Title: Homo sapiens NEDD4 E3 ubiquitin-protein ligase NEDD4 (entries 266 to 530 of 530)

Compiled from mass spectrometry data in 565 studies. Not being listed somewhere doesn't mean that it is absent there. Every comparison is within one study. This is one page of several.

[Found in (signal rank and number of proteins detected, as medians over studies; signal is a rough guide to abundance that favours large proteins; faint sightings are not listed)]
Flp-In T-REx 293 cells  rank 4100 of 8300 (1 study)
Flp-In 293 cells  rank 3900 of 7700 (1 study)
brain endothelial cells  rank 4100 of 8500 (1 study)
breast tumor  rank 3400 of 5800 (2 studies, 2900 to 3900)
foreskin fibroblasts  rank 3800 of 7200 (1 study)
KMS-34 cells  rank 3100 of 4700 (1 study)
Panc 10.05 cells  rank 3300 of 5500 (1 study)
pericytes (Homo sapiens with Severe acute respiratory syndrome coronavirus 2)  rank 3700 of 6500 (1 study)
lung  rank 4300 of 8800 (3 studies, 3500 to 4900)
Huh7 cells  rank 3900 of 7600 (7 studies, 3000 to 5200)
HCT116 cells  rank 4000 of 7800 (9 studies, middle half 3400 to 5200)
cardiac organoids  rank 3700 of 6600 (1 study)
skin organoid epidermis  rank 3800 of 7100 (1 study)
lung endothelial cells  rank 4200 of 8500 (1 study)
HAP1 cells  rank 3900 of 7200 (7 studies, 2700 to 4900)
SK-MEL-2 cells  rank 4200 of 8000 (1 study)
kidney endothelial cells  rank 4300 of 8500 (1 study)
MM.1S cells  rank 4000 of 7600 (2 studies, 3800 to 4300)
bone marrow mesenchymal stromal cells  rank 3600 of 5800 (1 study)
vertebra bone marrow  rank 3400 of 5400 (1 study)
kidney tubulointerstitium  rank 3800 of 6800 (1 study)
SNU-C5 cells (Homo sapiens with Escherichia coli)  rank 4500 of 9100 (1 study)
peripheral blood mononuclear cells  rank 3800 of 6500 (2 studies, 3100 to 4500)
SKOV3-IP1 cells  rank 3700 of 6300 (1 study)
SW480 cells  rank 4100 of 7400 (6 studies, 650 to 5700)
breast  rank 4000 of 7300 (1 study)
articular chondrocytes  rank 4000 of 7200 (1 study)
SNU-C5 cells  rank 4200 of 8000 (1 study)
SNU-387 cells  rank 3800 of 6300 (2 studies, 3100 to 4500)
choroid plexus organoids  rank 3800 of 6300 (1 study)
transplanted colon organoids  rank 3900 of 6700 (1 study)
SK-MEL-28 cells  rank 5000 of 11000 (1 study)
cerebral cortex  rank 3600 of 5500 (1 study)
CD4+ T cells  rank 4200 of 7700 (1 study)
vertebra  rank 3600 of 5700 (1 study)
myotubes  rank 3400 of 4800 (1 study)
cultured cancer cells  rank 4400 of 8300 (1 study)
skull  rank 3500 of 5100 (1 study)
HT-29 cells  rank 4600 of 9100 (3 studies, 370 to 5700)
intestinal epithelial cell monolayers  rank 3600 of 5500 (1 study)
urothelial cells  rank 4200 of 7500 (1 study)
22Rv1 cells  rank 4000 of 6600 (2 studies, 3800 to 4100)
cultured adipocytes  rank 3800 of 6000 (1 study)
A375R cells  rank 3700 of 5600 (1 study)
leukemic stem/progenitor cells  rank 4300 of 7800 (1 study)
aortic smooth muscle cells  rank 3600 of 5300 (1 study)
HFFF-TERT fibroblasts (Homo sapiens with Human betaherpesvirus 5)  rank 4100 of 7000 (2 studies, 3600 to 4600)
liver metastasis  rank 4100 of 7000 (1 study)
left ventricle  rank 4100 of 6700 (2 studies, 3600 to 4600)
HFF-1 cells (Homo sapiens with Human betaherpesvirus 5)  rank 3500 of 5100 (1 study)
A431 cells  rank 4500 of 8000 (2 studies, 3500 to 5500)
enteroids  rank 4000 of 6300 (1 study)
OVCAR-3 cells  rank 4700 of 8700 (2 studies, 4100 to 5200)
HEK293T cells  rank 4400 of 7700 (10 studies, middle half 3500 to 4700)
tumor pericytes  rank 3800 of 5600 (1 study)
HEK293 cells  rank 4400 of 7700 (15 studies, middle half 4000 to 4800)
Huh7 cells (Homo sapiens with MERS coronavirus)  rank 4200 of 6900 (1 study)
MEG-01 cells  rank 4300 of 7300 (2 studies, 4100 to 4600)
urothelial cells (Homo sapiens with BK polyomavirus)  rank 4400 of 7500 (1 study)
SW620 cells  rank 4200 of 6700 (4 studies, 390 to 4700)
heart left ventricle  rank 3800 of 5500 (1 study)
HEL cells  rank 3800 of 5500 (1 study)
prostate cancer cells  rank 4800 of 8400 (2 studies, 4500 to 5000)
Huh7 cells (Homo sapiens with SARS coronavirus)  rank 4200 of 6500 (1 study)
fibroblasts (Homo sapiens with human cytomegalovirus)  rank 4200 of 6600 (1 study)
fibroblasts (Homo sapiens with Human betaherpesvirus 5)  rank 4300 of 6900 (1 study)
embryonic stem cells  rank 5000 of 9300 (2 studies, 4700 to 5300)
THP-1 cells  rank 4100 of 6200 (5 studies, 2400 to 4500)
GP2d cells  rank 4100 of 6200 (1 study)
HEK293 Flp-In cells  rank 4800 of 8400 (1 study)
KYSE-270 cells  rank 4800 of 8300 (1 study)
HL-60 cells  rank 4000 of 5900 (1 study)
HepG2 cells  rank 4600 of 7700 (13 studies, middle half 3500 to 4900)
iPSC-derived macrophages  rank 5100 of 9100 (1 study)
SU.86.86 cells  rank 4700 of 7900 (1 study)
pancreatic tumor  rank 4800 of 8200 (2 studies, 4800 to 4900)
MDA-MB-468 cells  rank 4400 of 6700 (3 studies, 2100 to 4600)
Ishikawa cells  rank 4400 of 6800 (1 study)
iPSC-derived astrocytes  rank 4400 of 6800 (3 studies, 2600 to 4600)
SH-SY5Y cells  rank 5000 of 8400 (7 studies, 770 to 6300)
ovarian clear cell carcinoma cells  rank 4300 of 6100 (1 study)
EBC-1 cells  rank 4600 of 7100 (1 study)
NCI-H929 cells  rank 5100 of 8500 (1 study)
KM12SM cells  rank 4500 of 6700 (1 study)
gastric cancer cell lines  rank 4800 of 7500 (1 study)
mammary xenograft tumor (Homo sapiens with Mus musculus)  rank 5000 of 8100 (1 study)
T-REx-293 cells  rank 5300 of 8900 (1 study)
iPSC-derived retinal pigment epithelium  rank 4900 of 7600 (1 study)
valve interstitial cells  rank 4900 of 7600 (1 study)
K029A cells  rank 4600 of 6600 (1 study)
neural progenitor cells  rank 4900 of 7500 (2 studies, 4600 to 5300)
trophectoderm-like cells  rank 5300 of 8600 (1 study)
lymphoma cell lines  rank 5500 of 9100 (1 study)
293T cells (Homo sapiens with Severe acute respiratory syndrome coronavirus 2)  rank 5000 of 7600 (1 study)
induced pluripotent stem cells  rank 5100 of 7900 (4 studies, 4500 to 6100)
293T cells  rank 5000 of 7600 (1 study)
MV4-11 cells  rank 5300 of 8400 (2 studies, 4400 to 6300)
Huh7 cells (Homo sapiens with Severe acute respiratory syndrome coronavirus 2)  rank 5100 of 7600 (1 study)
head and neck squamous cell carcinoma tumor  rank 5600 of 9200 (1 study)
MEL202 R625G-DEG cells  rank 5200 of 7900 (1 study)
MD55A3 cells  rank 5300 of 7700 (1 study)
D283 Med cells  rank 6000 of 9600 (1 study)
SEM cells  rank 5600 of 8100 (1 study)
embryoid bodies  rank 6600 of 9500 (1 study)

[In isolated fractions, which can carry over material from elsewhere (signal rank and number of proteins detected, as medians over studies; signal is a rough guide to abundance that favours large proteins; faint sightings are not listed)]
apoptotic bodies, extracellular vesicles  rank 51 of 2200 (1 study)
RT4 cells, amyloid fraction  rank 190 of 1300 (1 study)
MT-2 cells, extracellular vesicles (Homo sapiens with human T-lymphotropic virus 1)  rank 120 of 570 (1 study)
A3.01 cells, extracellular vesicles  rank 200 of 770 (1 study)
A549 cells, late endosomes (Homo sapiens with Influenza A virus)  rank 660 of 7200 (1 study)
BxPC-3 cells, culture medium  rank 440 of 2600 (1 study)
fibroblasts, cytosol  rank 890 of 6100 (1 study)
fibroblasts, cytosol (Homo sapiens with Murine respirovirus)  rank 880 of 5900 (1 study)
A549 cells, early endosomes (Homo sapiens with Influenza A virus)  rank 1100 of 7400 (1 study)
SW480 cells, culture medium  rank 950 of 5100 (1 study)
HEK293T cells, extracellular vesicles  rank 630 of 2100 (1 study)
virions (Zaire ebolavirus with Homo sapiens)  rank 830 of 3300 (1 study)
HEK293 cells, soluble fraction  rank 1000 of 4200 (1 study)
LS1034 cells, culture medium  rank 1500 of 5700 (1 study)

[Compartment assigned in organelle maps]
cytosol  U2OS cells, HEK293 cells, SGBS adipocytes, SGBS preadipocytes, CFBE41o- cells, A549 cells

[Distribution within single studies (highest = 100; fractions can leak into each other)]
thyroid cancer cells 100, pleura cancer cell lines 67, urinary tract cancer cells 63, kidney cancer cell lines 61, down to prostate cancer cell lines 23
BT-549 cells 100, LCC2 cells 74, HCC1954 cells 71, HCC1937 cells 64, down to HCC1187 cells 43
BT-20 cells 100, HCC1419 cells 83, T47D cells 74, HCC1143 cells 63, down to SUM149PT cells 48
SUM185PE cells 100, BT-549 cells 94, MDA-MB-453 cells 86, MDA-MB-231 cells 72, down to HCC1599 cells 30
foreskin fibroblasts 100, embryoid bodies 61, embryonic stem cells 54
ECRF24 cells 100, ACHN cells 68, A-498 cells 61, Caki-1 cells 28, down to Caki-2 cells 14
UT-7 cells 100, Kasumi-1 cells 94, ME-1 cells 76, SET-2 cells 72, down to NB4 cells 4
G-361 cells 100, SH-4 cells 53, SK-MEL-3 cells 44, SK-MEL-1 cells 42, down to A375 cells 29
KARPAS-45 cells 100, ALL-SIL cells 91, PF-382 cells 86, MOLT-4 cells 82, down to KOPN-8 cells 21
COR-L24 cells 100, KYSE-270 cells 38, SU.86.86 cells 38
iPSC-derived endothelial cells 100, HUVEC 55, induced pluripotent stem cells 9
CAL-33 cells 100, SK-N-AS cells 81, Jurkat cells 81, HEK293T cells 32
RPE1 cells 100, U2OS cells 78, HCT116 cells 35, HEK293T cells 25
HuH-1 cells 100, HLE cells 96, PH5CH hepatocytes 92, SNU-387 cells 72, down to SNU-182 cells 19
SK-MEL-147 cells 100, LPS141 cells 86, NCI-H2030 cells 65, BLM cells 61, down to SK-MEL-2 cells 32
AsPC-1 cells 100, PANC-1 cells 63, SW1990 cells 40, Panc 10.05 cells 32, down to HPAC cells 3
RKO cells 100, U2OS cells 70, MCF7 cells 59, K562 cells 58, down to LNCaP cells 6
PH5CM-LTb1 cells 100, PH5CH-LTm cells 80, HuH-1 cells 65, HLE cells 61, down to SNU-182 cells 12
MOLM-16 cells 100, K562 cells 90, NOMO-1 cells 22
fractions of HEK293T cells: SEC61b-positive ER membrane vesicles 100, microsomes 52, whole 46
fractions of MDA-MB-231 cells: small extracellular vesicles 100, blebbisomes 50, motile vesicles 46, large extracellular vesicles 28

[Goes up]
human A1847 ovarian cancer cells; thalidomide-degrader-resistant vs parental: 1.5x (n=4)
human A375 melanoma cells; CR-1-31-B (10 nM, 36 h) vs DMSO: 1.5x (n=4)
BRAF-inhibitor-resistant human A375R melanoma cells selected with PLX4032; CR-1-31-B (10 nM, 36 h) vs DMSO: 1.5x (n=4)
human A549 lung carcinoma cells; PRDX6 knockdown vs control siRNA: 1.6x (n=3)
human A549-ACE2 cells; SARS-CoV-2 infection (24 h) vs mock: 1.6x (n=4)
primary B cells isolated from human peripheral blood and cultured; EBV infection (4 days) vs uninfected: 5.2x (n=3)
primary B cells isolated from human peripheral blood and cultured; EBV infection (7 days) vs uninfected: 6.2x (n=3)
primary B cells isolated from human peripheral blood and cultured; EBV infection (14 days) vs uninfected: 9.1x (n=3)
primary B cells isolated from human peripheral blood and cultured; EBV infection (28 days) vs uninfected: 10x (n=3)
human Calu-3 cells; SARS-CoV-2 infection (24 h) vs mock: 1.5x (n=3)
embryoid bodies differentiated from human H9 embryonic stem cells vs human H9 embryonic stem cells; embryoid body differentiation vs undifferentiated stem cells: 1.3x (n=3)
immature hepatocytes (day 16 of differentiation) derived from human embryonic stem cells; HNF4A DNA-binding domain deletion vs wild type, at day 16: quantified only in Day 16 DBD mutant (n=4)
H9 human embryonic stem cells differentiating into induced neurons by NGN2 induction; day 1 vs day 0 of neuronal differentiation: 1.5x (n=2)
H9 human embryonic stem cells differentiating into induced neurons by NGN2 induction; day 2 vs day 0 of neuronal differentiation: 1.7x (n=2)
H9 human embryonic stem cells differentiating into induced neurons by NGN2 induction; day 4 vs day 0 of neuronal differentiation: 1.8x (n=2)
H9 human embryonic stem cells differentiating into induced neurons by NGN2 induction; day 6 vs day 0 of neuronal differentiation: 2x (n=2); this study has 3 more such comparisons
human H9 embryonic stem cell-derived induced neurons at day 20 of differentiation; ATG12 knockout vs wild type: 1.4x (n=4)
human iPSC-derived cardiomyocytes; day 60 vs day 5 of maturation, wild type: quantified only in WT day 60 flat (n=3)
human iPSC-derived endothelial cells vs human induced pluripotent stem cells; iPSC-derived endothelial cells (day 21) vs undifferentiated iPSCs: 11x (n=3)
human induced pluripotent stem cells differentiated into keratinocytes in culture; day 17 of differentiation vs day 0: 5.4x (n=5)
human KOLF2.1J iPSCs differentiated into neurons in culture; day 3 of neuronal differentiation vs undifferentiated iPSCs: 2.4x (n=5)
human Ff-I01 iPSCs differentiated into hepatocyte-like cells in 2D culture; day 9 of differentiation vs day 0 iPSCs: 1.6x (n=3)
human Ff-I01 iPSCs differentiated into hepatocyte-like cells in 2D culture; day 11 of differentiation vs day 0 iPSCs: 1.7x (n=3)
human Ff-I01 iPSCs differentiated into hepatocyte-like cells in 2D culture; day 13 of differentiation vs day 0 iPSCs: 2.5x (n=3)
human Ff-I01 iPSCs differentiated into hepatocyte-like cells in 2D culture; day 21 of differentiation vs day 0 iPSCs: 2.8x (n=3)
lysosomes isolated by Lyso-IP from human K562 CRISPRi cells (total lysosomal extract); MYLIP knockdown vs non-targeting control: 1.7x (n=3)
RIPA-soluble protein fraction of human liver tissue; severe alcohol-related hepatitis vs healthy liver: 2.2x (n=11)
human LNCaP cells; compound T (48 h) vs DMSO: 1.6x (n=3)
human LUHMES cells differentiated towards neurons in culture; day 15 of differentiation vs day 0, wild type: 2.4x (n=3)
membrane proteins from human lung adenocarcinoma cell lines; CL1-5 cell line vs CL1-0 cell line: 1.6x (n=3)
human MCF7 breast cancer cells; long-term estrogen-deprived (LTED) vs parental, both serum-starved and unstimulated: 2.9x (n=3)
human MCF7 breast cancer cells; long-term estrogen-deprived (LTED) cells in their own estrogen-free medium vs parental cells in normal medium: 3x (n=3)
human MCF7 breast cancer cells; long-term estrogen deprivation vs parental regular medium: 2.9x (n=3)
human MDA-MB-231 triple-negative breast cancer cells; TR-57 (150 nM, 48 h) vs DMSO vehicle: 1.6x (n=11)
human MDA-MB-231 breast cancer cells vs human MCF-10A breast epithelial cells; MDA-MB-231 triple-negative breast cancer cells vs non-tumorigenic MCF-10A cells: 1.6x (n=9)
human MDA-MB-231BR breast cancer cells; Plasmax vs DMEM culture medium: quantified only in Plasmax (n=3)
human NCI-H660 cells; compound T (48 h) vs DMSO: 1.6x (n=3)
human OCI-Ly8 diffuse large B cell lymphoma cells; EZH2 inhibitor vs DMSO: 1.7x (n=4)
human OCI-Ly8 diffuse large B cell lymphoma cells; DOT1L inhibitor plus EZH2 inhibitor vs DMSO: 1.8x (n=4)
pancreatic cells differentiated in vitro from human embryonic stem cell line HUES8; day 59 duct-like organoids vs day 13 pancreatic progenitors: 3.2x (n=3)
human PC-3 prostate cancer cells; β-boswellic acid (50 µM, 48 h) vs untreated: 2x (n=3)
in vitro differentiated human SGBS adipocytes; 10 µM TBBPA vs DMSO (8 days): 1.8x (n=4)
full-thickness skin biopsies from leg wounds of healthy older adults; 2 days after wounding vs 1 day after wounding: 2.1x (n=14)
full-thickness skin biopsies from leg wounds of healthy older adults; 7 days after wounding vs 1 day after wounding: 1.5x (n=14)
human pluripotent stem cells differentiating into cerebral organoids; 8 days vs 0 min of differentiation: 1.4x (n=4)
human U251 glioblastoma cells under continuous temozolomide treatment; temozolomide for 3 days vs untreated: 1.5x (n=5)
human U251 glioblastoma cells under continuous temozolomide treatment; temozolomide for 6 days vs untreated: 2x (n=5)
human VCaP prostate cancer cells after 2 days in hormone-deprived medium; 1 nM R1881 for 28 h vs DMSO: 1.5x (n=3)

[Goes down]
human 22Rv1 prostate cancer cells vs human RWPE-1 benign prostate epithelial cells; 22Rv1 prostate cancer cells vs benign RWPE-1 cells, both in MEM: 2x (n=3)
extracellular vesicles isolated from human amniotic fluid; term vs second trimester gestation: quantified only in Second trimester (n=6)
human ASC/TERT1 adipose-derived mesenchymal stem cells carrying an empty vector; osteogenic induction for 14 days vs growth medium (day 0), mock control cells: 2.6x (n=3)
human ASC/TERT1 adipose-derived mesenchymal stem cells carrying a control shRNA vector; osteogenic induction for 14 days vs growth medium (day 0), control shRNA cells: 2.6x (n=3)
human C3A hepatocellular carcinoma cells; 3D culture vs 2D culture: 2.3x (n=3)
cultured human cancer cells carrying mutant p53 R273H; p53 and p62 double knockdown vs control shRNA: 1.5x (n=2)
human neocortex-derived neuroepithelial stem cell cultures; 60 days of differentiation vs undifferentiated stem cells: 1.8x (n=3)
human neocortex-derived neuroepithelial stem cell cultures; 90 days of differentiation vs undifferentiated stem cells: 1.6x (n=3)
human neocortex-derived neuroepithelial stem cell cultures; 120 days of differentiation vs undifferentiated stem cells: 2.8x (n=2)
adipocytes differentiated in culture from stromal vascular fraction cells of human subcutaneous adipose tissue; rosiglitazone vs solvent control: 2x (n=7)
human iPSC-derived cells carrying doxycycline-inducible NGN2, cultured feeder-free; day 7 of neuronal induction vs undifferentiated iPSCs: 1.6x (n=3)
human KOLF2.1J iPSCs differentiated into neurons in culture; day 10 of neuronal differentiation vs undifferentiated iPSCs: 1.7x (n=5)
human KOLF2.1J iPSCs differentiated into neurons in culture; day 14 of neuronal differentiation vs undifferentiated iPSCs: 2.1x (n=5)
human KOLF2.1J iPSCs differentiated into neurons in culture; day 21 of neuronal differentiation vs undifferentiated iPSCs: 1.7x (n=5)
human KOLF2.1J iPSCs differentiated into neurons in culture; day 28 of neuronal differentiation vs undifferentiated iPSCs: 1.5x (n=5)
human iPSC-derived (KOLF2.1J) neurons differentiated for 21 days; HSV-1 (MOI 1, 5 days) vs mock infection: quantified only in mock 5 d (n=3)
human K562 chronic myeloid leukemia cells and their imatinib-resistant derivative ImR; imatinib-resistant ImR vs parental K562, both drug-free: 1.3x (n=4)
immortalized human KM155C25 skeletal muscle satellite cells; differentiation day 2 (48 h) vs proliferating myoblasts (day -1): 1.4x (n=3)
immortalized human KM155C25 skeletal muscle satellite cells; differentiation day 3 (72 h) vs proliferating myoblasts (day -1): 1.4x (n=3)
immortalized human KM155C25 skeletal muscle satellite cells; differentiation day 4 (96 h) vs proliferating myoblasts (day -1): 1.4x (n=3)
human LNCaP prostate cancer cells vs human RWPE-1 benign prostate epithelial cells; LNCaP prostate cancer cells vs benign RWPE-1 cells, both in MEM: 6.9x (n=3)
human MCF7 breast cancer cells; tamoxifen-resistant (TAMR) vs parental, both serum-starved and unstimulated: 1.5x (n=3)
serum-free culture medium of human MDA-MB-231 breast cancer cells; palbociclib (7 days) vs DMSO: 1.3x (n=3)
chromatin-enriched fraction of human H9 naive pluripotent stem cells; DNMT3L knockout vs wild type: 1.8x (n=3)
human PaTu-8902 pancreatic cancer cells; 500 nM brequinar (7 days) vs DMSO: 1.6x (n=3)
human PaTu-8902 pancreatic cancer cells; 5 uM brequinar (7 days) vs DMSO: 1.5x (n=3)
human PaTu-8988T pancreatic cancer cells; 5 uM brequinar (24 h) vs DMSO: 1.3x (n=3)
human PC3 prostate cancer cells vs human RWPE-1 benign prostate epithelial cells; PC3 prostate cancer cells vs benign RWPE-1 cells, both in MEM: 2.6x (n=3)
human ReNcell neural stem cells differentiated into neurons; day 18 vs day 0 of neuronal induction, 2D culture: 1.4x (n=2)
human SH-SY5Y neuroblastoma cells; differentiated vs undifferentiated, wild type: 1.6x (n=3)
human SK-N-BE2 neuroblastoma cells expressing Cas9; MPP8 knockout vs non-targeting control: 1.6x (n=3)

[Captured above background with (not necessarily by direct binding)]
streptavidin pull-downs of biotinylated proteins from human T-REx Flp-In HEK293 cells expressing Flag-miniTurbo; miniTurbo-NEDD4-1 proximity labeling vs miniTurbo alone: 1000x (n=2)
streptavidin pull-downs of biotinylated proteins from human HEK293 cells; APEX2-CFTR WT pull-down vs non-transfected cells: quantified only in APEX2-CFTR WT (n=3)
anti-HA pull-downs from human HEK293T cells; HA-GABARAP-L2 WT pull-down vs HA-only control: quantified only in GABARAP-L2 WT (n=3)
anti-HA pull-downs from human HEK293T cells; HA-GABARAP-L2 S87/88A pull-down vs HA-only control: quantified only in S87/88A (n=3)
anti-HA pull-downs from human HEK293T cells; HA-GABARAP-L2 S87/88D pull-down vs HA-only control: quantified only in S87/88D (n=3)
anti-FLAG pull-downs from human HEK293T cells; FLAG-GABARAPL1 pull-down vs control: quantified only in GABARAPL1 WT (n=2)
Strep-Tactin pull-downs from human HEK293T cell lysate; ubiquitin pull-down vs empty beads: quantified only in ubiquitin (n=3)
streptavidin pull-downs of APEX2-biotinylated proteins from human HEK293T cells; late endosome/lysosome APEX2 (LAMTOR1) vs cytosolic APEX2 (NES): 2.2x (n=3)
streptavidin pull-downs of APEX2-labelled proteins from human HEK293T cells expressing APEX2 fusion constructs; ZFP36L1 zinc-finger mutant-APEX2 pull-down vs GFP-APEX2 control: 2.1x (n=3)
anti-GFP pull-downs from human MCF-7 cells expressing doxycycline-induced GFP-tagged proteins; GFP-GABARAPL2 pull-down vs GFP-3xFLAG alone: quantified only in GABARAPL2 (n=4)
anti-HA pull-downs from human renal proximal tubule epithelial cells with CLCN5 deleted; HA-tagged wild-type ClC-5 pull-down vs control pull-down: 2x (n=3)
affinity enrichments from human SH-SY5Y cell extracts; ubiquitin bait vs empty beads: quantified only in Ub (n=3)
biotin-azide Neutravidin pull-downs of photo-crosslinked probe-labelled proteins from human SJSA-1 cells; OP-1 probe (10 µM) vs null probe (20 µM): quantified only in OP-1 probe (n=4)
BioID proximity-labelled proteins from human T-REx HEK293 cells; NS2A BioID vs negative control: 6.8x (n=3)
BioID proximity-labelled proteins from human T-REx HEK293 cells; NS2B BioID vs negative control: 4.9x (n=4)
BioID proximity-labelled proteins from human T-REx HEK293 cells; NS4A BioID vs negative control: 4.7x (n=4)
BioID proximity-labelled proteins from human T-REx HEK293 cells; NS4B BioID vs negative control: 4.7x (n=4)
streptavidin pull-downs from human U87MG glioma cells; surface-biotinylated capture vs control capture, normoxia: 17x (n=3)
streptavidin pull-downs from human U87MG glioma cells; endocytosed biotinylated capture vs control capture, normoxia: 3.6x (n=3)

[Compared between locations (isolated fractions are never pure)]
Homo sapiens A549 cells; late vs early endosomes, infected without amphotericin B: 2.1x higher (n=3)
Homo sapiens cardiac progenitor cells extracellular vesicles; P2 subpopulation vs unfractionated bulk sEVs: 3.3x higher (n=4)
small extracellular vesicles from human cardiac progenitor cell cultures, SEC-separated; P1 vs P2 subpopulation: 3.2x lower (n=4)
small extracellular vesicles from human cardiac progenitor cell cultures, SEC-separated; P3 vs P2 subpopulation: 3.1x lower (n=4)
Homo sapiens CD4+ T cells; nucleus vs cytosol, resting cells: 5.3x lower (n=3)
Homo sapiens CD4+ T cells; membrane/organelle fraction vs cytosol, resting cells: 3.2x lower (n=3)
Homo sapiens; fibroblasts vs iPSCs: 4.3x higher (n=3)
Homo sapiens; foreskin fibroblasts vs H9 embryonic stem cells: 1.7x higher (n=3)
Homo sapiens; foreskin fibroblasts vs HS980 embryonic stem cells: 1.8x higher (n=3)
Homo sapiens; HCT116 vs HCT15 cells, both with BSA vehicle: 2x lower (n=6)
Homo sapiens; HepG2 cells vs PH5CH hepatocytes: 2.8x lower (n=3)
Homo sapiens; hiPS cells vs HEK293 cells, both carrying inducible KRAB-dCas9: 61x higher (n=3)
extracellular vesicles from conditioned medium of human Jurkat cells; 100,000 g pellet vs 10,000 g pellet: 2.7x higher (n=3)
Homo sapiens; liver sinusoidal endothelial cells vs hepatocytes: 3.9x higher (n=3)
extracellular vesicles from human MDA-MB-231 breast cancer cells; MoVes vs small EVs: 2x lower (n=3)
Homo sapiens; RKO cells vs iPSCs: 4.3x higher (n=3)
Homo sapiens trophectoderm stem cells; extracellular vesicles vs whole cell lysate: 1.8x higher (n=6)

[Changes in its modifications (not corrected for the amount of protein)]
S670 phosphorylation (P46934): human cardiac myocytes (HCM) in culture; 10% serum (10 min) vs untreated: 1.5x higher (n=4)
S670 phosphorylation (P46934): human HaCaT cells; 10% serum (10 min) vs untreated: 3.7x higher (n=4)
S670 phosphorylation (P46934): human foreskin fibroblast HFF-1 cells; monkeypox virus infection (12 h) vs mock: 1.7x higher (n=5)
S670 phosphorylation (P46934): human pluripotent stem cells differentiating into cerebral organoids; 4 days vs 0 min of differentiation: 1.5x higher (n=4)
S747 phosphorylation (P46934): human cardiac myocytes (HCM) in culture; 10% serum (10 min) vs untreated: 1.9x lower (n=4)
S747 phosphorylation (P46934): human DLD-1 cells; 10% serum (10 min) vs untreated: 1.7x higher (n=4)
S747 phosphorylation (P46934): human OVCAR5 ovarian cancer cells; cisplatin for 24 h vs untreated, V5 control cells: quantified only in V5 untreated (n=4)
S747 phosphorylation (P46934): differentiated human SGBS adipocytes at day 12; 2 µM rosiglitazone vs solvent control: 6.1x higher (n=4)
S747 phosphorylation (P46934): differentiated human SGBS adipocytes at day 12 vs human SGBS preadipocytes; differentiated adipocytes (solvent) vs preadipocytes: 11x lower (n=4)
Y751 phosphorylation (P46934): human MIA PaCa-2 cells; 10% serum (10 min) vs untreated: 440x higher (n=4)